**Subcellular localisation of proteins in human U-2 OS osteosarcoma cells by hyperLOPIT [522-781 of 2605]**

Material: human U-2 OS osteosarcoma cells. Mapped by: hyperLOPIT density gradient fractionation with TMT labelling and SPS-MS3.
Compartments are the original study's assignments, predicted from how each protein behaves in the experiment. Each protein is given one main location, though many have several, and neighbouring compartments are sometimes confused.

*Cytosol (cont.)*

| Gene | Name | Note |
| --- | --- | --- |
| QNG1 | Queuosine 5'-phosphate N-glycosylase/hydrolase |  |
| RAD23A | UV excision repair protein RAD23 homolog A | annotated in UniProt as nucleus |
| RANBP1 | Ran-specific GTPase-activating protein |  |
| RAP1GDS1 | Rap1 GTPase-GDP dissociation stimulator 1 |  |
| RBP1 | Retinol-binding protein 1 |  |
| RNH1 | Ribonuclease inhibitor |  |
| RNPEP | Aminopeptidase B | annotated in UniProt as secreted |
| S100A11 | Protein S100-A11 |  |
| SARS1 | Serine--tRNA ligase, cytoplasmic |  |
| SCRN1 | Secernin-1 |  |
| SERPINB1 | Leukocyte elastase inhibitor |  |
| SET | Protein SET |  |
| SFN | 14-3-3 protein sigma |  |
| SGTA | Small glutamine-rich tetratricopeptide repeat-containing protein alpha |  |
| SMAP | Small acidic protein |  |
| SMS | Spermine synthase |  |
| SRI | Sorcin |  |
| SRM | Spermidine synthase |  |
| SSB | Lupus La protein | annotated in UniProt as nucleus |
| ST13 | Hsc70-interacting protein |  |
| STIP1 | Stress-induced-phosphoprotein 1 |  |
| SUGT1 | Protein SGT1 homolog |  |
| TALDO1 | Transaldolase |  |
| TBCB | Tubulin-folding cofactor B |  |
| TFG | Protein TFG | annotated in UniProt as endoplasmic reticulum |
| THOP1 | Thimet oligopeptidase |  |
| TIGAR | Fructose-2,6-bisphosphatase TIGAR |  |
| TIPRL | TIP41-like protein |  |
| TKFC | Triokinase/FMN cyclase |  |
| TPI1 | Triosephosphate isomerase |  |
| TTC1 | Tetratricopeptide repeat protein 1 |  |
| UAP1 | UDP-N-acetylhexosamine pyrophosphorylase |  |
| UAP1L1 | UDP-N-acetylhexosamine pyrophosphorylase-like protein 1 |  |
| UBA1 | Ubiquitin-like modifier-activating enzyme 1 |  |
| UBA2 | SUMO-activating enzyme subunit 2 |  |
| UBA3 | NEDD8-activating enzyme E1 catalytic subunit |  |
| UBA6 | Ubiquitin-like modifier-activating enzyme 6 |  |
| UBE2K | Ubiquitin-conjugating enzyme E2 K |  |
| UBE2L3 | Ubiquitin-conjugating enzyme E2 L3 |  |
| UBE2M | NEDD8-conjugating enzyme Ubc12 |  |
| UBE2N | Ubiquitin-conjugating enzyme E2 N |  |
| UBXN1 | UBX domain-containing protein 1 |  |
| UCHL3 | Ubiquitin carboxyl-terminal hydrolase isozyme L3 |  |
| UROD | Uroporphyrinogen decarboxylase |  |
| USP14 | Ubiquitin carboxyl-terminal hydrolase 14 |  |
| USP5 | Ubiquitin carboxyl-terminal hydrolase 5 |  |
| VBP1 | Prefoldin subunit 3 |  |
| WARS1 | Tryptophan--tRNA ligase, cytoplasmic |  |
| XPNPEP1 | Xaa-Pro aminopeptidase 1 |  |
| YWHAQ | 14-3-3 protein theta |  |

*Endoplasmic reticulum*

| Gene name | Protein name | Note |
| --- | --- | --- |
| ACSL3 | Fatty acid CoA ligase Acsl3 |  |
| ADPGK | ADP-dependent glucokinase | annotated in UniProt as secreted |
| ALDH3A2 | Aldehyde dehydrogenase family 3 member A2 |  |
| ALG11 | GDP-Man:Man(3)GlcNAc(2)-PP-Dol alpha-1,2-mannosyltransferase |  |
| ALG5 | Dolichyl-phosphate beta-glucosyltransferase |  |
| ALG9 | Alpha-1,2-mannosyltransferase ALG9 |  |
| ASPH | Aspartyl/asparaginyl beta-hydroxylase |  |
| ATP2A2 | Sarcoplasmic/endoplasmic reticulum calcium ATPase 2 |  |
| AUP1 | Lipid droplet-regulating VLDL assembly factor AUP1 |  |
| B3GLCT | Beta-1,3-glucosyltransferase |  |
| BCAP31 | B-cell receptor-associated protein 31 |  |
| BTD | Biotinidase | annotated in UniProt as secreted and extracellular space |
| C1RL | Complement C1r subcomponent-like protein | annotated in UniProt as secreted |
| CALR | Calreticulin |  |
| CALU | Calumenin |  |
| CANX | Calnexin |  |
| CCDC47 | PAT complex subunit CCDC47 |  |
| CDIPT | CDP-diacylglycerol--inositol 3-phosphatidyltransferase |  |
| CDK5RAP3 | CDK5 regulatory subunit-associated protein 3 |  |
| CDKAL1 | Threonylcarbamoyladenosine tRNA methylthiotransferase |  |
| CLCC1 | Chloride channel CLIC-like protein 1 |  |
| CLPTM1L | Lipid scramblase CLPTM1L |  |
| CNPY2 | Protein canopy homolog 2 |  |
| CNPY3 | Protein canopy homolog 3 |  |
| CNPY4 | Protein canopy homolog 4 | annotated in UniProt as secreted |
| COL6A1 | Collagen alpha-1(VI) chain | annotated in UniProt as secreted and extracellular space |
| COLGALT1 | Procollagen galactosyltransferase 1 |  |
| CPA4 | Carboxypeptidase A4 | annotated in UniProt as secreted |
| CRELD2 | Protein disulfide isomerase CRELD2 |  |
| CRTAP | Cartilage-associated protein | annotated in UniProt as secreted and extracellular space |
| CYB5A | Cytochrome b5 |  |
| CYP20A1 | Cytochrome P450 20A1 |  |
| DDOST | Dolichyl-diphosphooligosaccharide--protein glycosyltransferase 48 kDa subunit |  |
| DDRGK1 | DDRGK domain-containing protein 1 |  |
| DHCR7 | 7-dehydrocholesterol reductase |  |
| DNAJB11 | DnaJ homolog subfamily B member 11 |  |
| DNAJB12 | DnaJ homolog subfamily B member 12 |  |
| DNAJC1 | DnaJ homolog subfamily C member 1 |  |
| DNAJC10 | DnaJ homolog subfamily C member 10 |  |
| DNAJC14 | DnaJ homolog subfamily C member 14 |  |
| DNAJC3 | DnaJ homolog subfamily C member 3 |  |
| DPM1 | Dolichol-phosphate mannosyltransferase subunit 1 |  |
| EDEM3 | ER degradation-enhancing alpha-mannosidase-like protein 3 |  |
| EMC1 | ER membrane protein complex subunit 1 |  |
| EMC2 | ER membrane protein complex subunit 2 |  |
| EMC3 | ER membrane protein complex subunit 3 |  |
| ENTPD5 | Nucleoside diphosphate phosphatase ENTPD5 |  |
| EOGT | EGF domain-specific O-linked N-acetylglucosamine transferase |  |
| EPHX1 | Epoxide hydrolase 1 |  |
| ERLEC1 | Endoplasmic reticulum lectin 1 |  |
| ERLIN1 | Erlin-1 |  |
| ERLIN2 | Erlin-2 |  |
| ERMP1 | Endoplasmic reticulum metallopeptidase 1 |  |
| ERO1A | ERO1-like protein alpha |  |
| ERP29 | Endoplasmic reticulum resident protein 29 |  |
| ERP44 | Endoplasmic reticulum resident protein 44 |  |
| FBN2 | Fibrillin-2 | annotated in UniProt as secreted and extracellular space |
| FKBP10 | Peptidyl-prolyl cis-trans isomerase FKBP10 |  |
| FKBP14 | Peptidyl-prolyl cis-trans isomerase FKBP14 |  |
| FKBP2 | Peptidyl-prolyl cis-trans isomerase FKBP2 |  |
| FKBP7 | Peptidyl-prolyl cis-trans isomerase FKBP7 |  |
| FKBP9 | Peptidyl-prolyl cis-trans isomerase FKBP9 |  |
| FOXRED2 | FAD-dependent oxidoreductase domain-containing protein 2 |  |
| FUT11 | GDP-fucose protein O-fucosyltransferase 4 |  |
| GANAB | Neutral alpha-glucosidase AB |  |
| GGCX | Vitamin K-dependent gamma-carboxylase |  |
| GPAA1 | GPI-anchor transamidase component GPAA1 |  |
| GPAT4 | Glycerol-3-phosphate acyltransferase 4 |  |
| GPX8 | Probable glutathione peroxidase 8 |  |
| GRAMD1A | Protein Aster-A |  |
| H6PD | GDH/6PGL endoplasmic bifunctional protein |  |
| HACD3 | Very-long-chain (3R)-3-hydroxyacyl-CoA dehydratase 3 |  |
| HMOX1 | Heme oxygenase 1 |  |
| HSP90B1 | Endoplasmin |  |
| HSPA13 | Heat shock 70 kDa protein 13 |  |
| HSPA5 | Endoplasmic reticulum chaperone BiP |  |
| HYOU1 | Hypoxia up-regulated protein 1 |  |
| ITPR3 | Inositol 1,4,5-trisphosphate-gated calcium channel ITPR3 |  |
| JAGN1 | Protein jagunal homolog 1 |  |
| KTN1 | Kinectin |  |
| LAMB1 | Laminin subunit beta-1 | annotated in UniProt as secreted and extracellular space |
| LAMB2 | Laminin subunit beta-2 | annotated in UniProt as secreted and extracellular space |
| LAMC1 | Laminin subunit gamma-1 | annotated in UniProt as secreted and extracellular space |
| LAMC2 | Laminin subunit gamma-2 | annotated in UniProt as secreted and extracellular space |
| LCLAT1 | Lysocardiolipin acyltransferase 1 |  |
| LPCAT4 | Lysophospholipid acyltransferase LPCAT4 |  |
| LRPAP1 | Alpha-2-macroglobulin receptor-associated protein |  |
| LSG1 | Large subunit GTPase 1 homolog |  |
| LSS | Lanosterol synthase |  |
| MESD | LRP chaperone MESD |  |
| MIA3 | Transport and Golgi organization protein 1 homolog |  |
| MINPP1 | Multiple inositol polyphosphate phosphatase 1 |  |
| MOGS | Mannosyl-oligosaccharide glucosidase |  |
| MYDGF | Myeloid-derived growth factor |  |
| NAT14 | Probable N-acetyltransferase 14 |  |
| NENF | Neudesin |  |
| NFXL1 | NF-X1-type zinc finger protein NFXL1 |  |
| NPTXR | Neuronal pentraxin receptor |  |
| NSDHL | Sterol-4-alpha-carboxylate 3-dehydrogenase, decarboxylating |  |
| ODR4 | Protein odr-4 homolog |  |
| OS9 | Protein OS-9 |  |
| OSBPL8 | Oxysterol-binding protein-related protein 8 |  |
| P3H1 | Prolyl 3-hydroxylase 1 |  |
| P4HB | Protein disulfide-isomerase |  |
| PDIA3 | Protein disulfide-isomerase A3 |  |
| PDIA4 | Protein disulfide-isomerase A4 |  |
| PDIA5 | Protein disulfide-isomerase A5 |  |
| PDIA6 | Protein disulfide-isomerase A6 |  |
| PGRMC1 | Membrane-associated progesterone receptor component 1 |  |
| PIGK | GPI-anchor transamidase |  |
| PIGS | GPI-anchor transamidase component PIGS |  |
| PIGT | GPI-anchor transamidase component PIGT |  |
| PLOD1 | Procollagen-lysine,2-oxoglutarate 5-dioxygenase 1 |  |
| PLOD2 | Procollagen-lysine,2-oxoglutarate 5-dioxygenase 2 |  |
| PLOD3 | Multifunctional procollagen lysine hydroxylase and glycosyltransferase LH3 |  |
| POFUT1 | GDP-fucose protein O-fucosyltransferase 1 |  |
| POFUT2 | GDP-fucose protein O-fucosyltransferase 2 |  |
| POGLUT1 | Protein O-glucosyltransferase 1 |  |
| POGLUT2 | Protein O-glucosyltransferase 2 |  |
| POGLUT3 | Protein O-glucosyltransferase 3 |  |
| POMGNT2 | Protein O-linked-mannose beta-1,4-N-acetylglucosaminyltransferase 2 |  |
| POMK | Protein O-mannose kinase |  |
| POR | NADPH--cytochrome P450 reductase |  |
| PPIB | Peptidyl-prolyl cis-trans isomerase B |  |
| PRDX4 | Peroxiredoxin-4 |  |
| PREB | Guanine nucleotide-exchange factor SEC12 |  |
| PRKCSH | Glucosidase 2 subunit beta |  |
| PTPN1 | Tyrosine-protein phosphatase non-receptor type 1 |  |
| PXDN | Peroxidasin homolog |  |
| RCN1 | Reticulocalbin-1 |  |
| RCN2 | Reticulocalbin-2 |  |
| RCN3 | Reticulocalbin-3 |  |
| RDH11 | Retinol dehydrogenase 11 |  |
| RETSAT | All-trans-retinol 13,14-reductase |  |
| RPN1 | Dolichyl-diphosphooligosaccharide--protein glycosyltransferase subunit 1 |  |
| SDF2L1 | Stromal cell-derived factor 2-like protein 1 |  |
| SEC61B | Protein transport protein Sec61 subunit beta |  |
| SEC62 | Translocation protein SEC62 |  |
| SEC63 | Translocation protein SEC63 homolog |  |
| SEL1L | Protein sel-1 homolog 1 |  |
| SELENOF | Selenoprotein F |  |
| SELENOM | Selenoprotein M |  |
| SERPINH1 | Serpin H1 |  |
| SGPL1 | Sphingosine-1-phosphate lyase 1 |  |
| SIL1 | Nucleotide exchange factor SIL1 |  |
| SLC27A4 | Long-chain fatty acid transport protein 4 |  |
| SLC33A1 | Acetyl-coenzyme A transporter 1 |  |
| SLC37A4 | Glucose-6-phosphate exchanger SLC37A4 |  |
| SLC39A7 | Zinc transporter SLC39A7 |  |
| SMPD2 | Sphingomyelin phosphodiesterase 2 | annotated in UniProt as cell membrane |
| SPCS2 | Signal peptidase complex subunit 2 |  |
| SPTLC1 | Serine palmitoyltransferase 1 |  |
| SPTLC2 | Serine palmitoyltransferase 2 |  |
| SRPRA | Signal recognition particle receptor subunit alpha |  |
| SRPRB | Signal recognition particle receptor subunit beta |  |
| SSR1 | Translocon-associated protein subunit alpha |  |
| SSR4 | Translocon-associated protein subunit delta |  |
| STIM1 | Stromal interaction molecule 1 |  |
| STIM2 | Stromal interaction molecule 2 |  |
| STT3B | Dolichyl-diphosphooligosaccharide--protein glycosyltransferase subunit STT3B |  |
| SUCO | SUN domain-containing ossification factor |  |
| SUMF1 | Formylglycine-generating enzyme |  |
| SUMF2 | Inactive C-alpha-formylglycine-generating enzyme 2 |  |
| SYVN1 | E3 ubiquitin-protein ligase synoviolin |  |
| TAP2 | Antigen peptide transporter 2 |  |
| TAPT1 | Transmembrane anterior posterior transformation protein 1 homolog | annotated in UniProt as cytoplasm and cytoskeleton |
| TBL2 | Transducin beta-like protein 2 |  |
| TECR | Very-long-chain enoyl-CoA reductase |  |
| TGFB1 | Transforming growth factor beta-1 proprotein | annotated in UniProt as secreted and extracellular space |
| TMCO1 | Calcium load-activated calcium channel |  |
| TMEM131 | Transmembrane protein 131 |  |
| TMEM245 | Transmembrane protein 245 |  |
| TMEM38B | Trimeric intracellular cation channel type B |  |
| TMX1 | Thioredoxin-related transmembrane protein 1 |  |
| TMX2 | Thioredoxin-related transmembrane protein 2 |  |
| TMX3 | Protein disulfide-isomerase TMX3 |  |
| TXNDC12 | Thioredoxin domain-containing protein 12 |  |
| TXNDC5 | Thioredoxin domain-containing protein 5 |  |
| TYW1 | S-adenosyl-L-methionine-dependent tRNA 4-demethylwyosine synthase TYW1 |  |
| UBAC2 | Ubiquitin-associated domain-containing protein 2 |  |
| UFL1 | E3 UFM1-protein ligase 1 |  |
| UFSP2 | Ufm1-specific protease 2 |  |
| UGGT1 | UDP-glucose:glycoprotein glucosyltransferase 1 |  |
| UGGT2 | UDP-glucose:glycoprotein glucosyltransferase 2 |  |
| VMA12 | Vacuolar ATPase assembly protein VMA12 |  |
| WFS1 | Wolframin |  |

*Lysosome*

| Gene name | Protein |
| --- | --- |
| ACP2 | Lysosomal acid phosphatase |
| ARL8B | ADP-ribosylation factor-like protein 8B |
| ARSA | Arylsulfatase A |
| ARSB | Arylsulfatase B |
| ASAH1 | Acid ceramidase |
| ATP13A2 | Polyamine-transporting ATPase 13A2 |
| ATP6V0D1 | V-type proton ATPase subunit d 1 |
| BLOC1S1 | Biogenesis of lysosome-related organelles complex 1 subunit 1 |
| BORCS5 | BLOC-1-related complex subunit 5 |
| CLCN7 | H(+)/Cl(-) exchange transporter 7 |
| CTBS | Di-N-acetylchitobiase |
| CTSA | Lysosomal protective protein |
| CTSB | Cathepsin B |
| CTSC | Dipeptidyl peptidase 1 |
| CTSD | Cathepsin D |
| CTSF | Cathepsin F |
| CTSL | Procathepsin L |
| CTSV | Cathepsin L2 |
| CTSZ | Cathepsin Z |
| DNASE2 | Deoxyribonuclease-2-alpha |
| DPP7 | Dipeptidyl peptidase 2 |
| FAM234B | Protein FAM234B |
| FLOT2 | Flotillin-2 |
| FUCA1 | Tissue alpha-L-fucosidase |